Daphnia magna Signal recognition particle subunit SRP72 (APZ42_023620)

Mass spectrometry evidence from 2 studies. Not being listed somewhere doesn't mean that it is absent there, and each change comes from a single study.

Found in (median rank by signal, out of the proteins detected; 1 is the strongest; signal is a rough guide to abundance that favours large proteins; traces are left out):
- gut | no. 1100 of 5000 (1 study)
- whole organism | no. 900 of 2300 (1 study)
- whole body | no. 1600 of 4400 (1 study)